Chtopl1, Chromatin target of PRMT1-like 1 in Rattus norvegicus

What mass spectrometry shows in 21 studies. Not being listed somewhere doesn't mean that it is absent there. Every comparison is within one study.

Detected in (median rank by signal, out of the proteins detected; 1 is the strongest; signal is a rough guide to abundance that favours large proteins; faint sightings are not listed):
spermatocytes  #330 of 4300 (1 study)
spermatids  #340 of 4200 (1 study)
Sertoli cells  #610 of 4400 (1 study)
heart primordium  #1000 of 7200 (1 study)
primitive heart tube  #1200 of 7100 (1 study)
INS-1E cells  #1600 of 10000 (1 study)
atrial cardiomyocytes  #1600 of 4400 (1 study)
bone marrow mesenchymal stromal cells  #2100 of 7300 (1 study)
testis  #1700 of 4400 (2 studies, 1400 to 1900)
cardiomyocytes  #1600 of 4000 (1 study)
heart  #2300 of 4400 (2 studies, 1200 to 3400)
lung  #3100 of 7600 (2 studies, 2700 to 3500)
prostate  #2400 of 3900 (1 study)
hippocampus  #3700 of 8500 (2 studies, 3300 to 4000)
glomerulus  #3200 of 6200 (1 study)
cerebellum molecular layer  #3000 of 5100 (1 study)
neurointermediate lobe of pituitary  #3500 of 7000 (1 study)
kidney tubules  #4000 of 5900 (1 study)
kidney  #4200 of 6500 (2 studies, 3300 to 5100)

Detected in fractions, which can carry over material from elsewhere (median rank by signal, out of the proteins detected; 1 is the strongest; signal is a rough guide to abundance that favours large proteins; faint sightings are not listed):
INS-1E cells, nucleus  #390 of 9300 (1 study)
L6 myoblasts, membranes  #1100 of 6200 (1 study)
liver, microsomes  #1200 of 5400 (1 study)
INS-1E cells, membranes  #2400 of 9300 (1 study)

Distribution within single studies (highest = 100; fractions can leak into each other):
testis 100, lung 36, kidney 26, skeletal muscle 23
fractions of INS-1E cells: nucleus 100, whole 13, membranes 7, cytoplasm 1

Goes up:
doxorubicin vs saline [hearts of young Sprague-Dawley rats, males and females pooled]: 1.5-fold (n=6)

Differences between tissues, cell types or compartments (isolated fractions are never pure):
cytoplasm vs total lysate [Rattus norvegicus INS-1E cells]: 15-fold lower (n=3)
membrane fraction vs total lysate [Rattus norvegicus INS-1E cells]: 2.3-fold lower (n=3)
nucleus vs total lysate [Rattus norvegicus INS-1E cells]: 7.5-fold higher (n=3)
testis vs kidney [Rattus norvegicus]: 3.7-fold higher (n=4)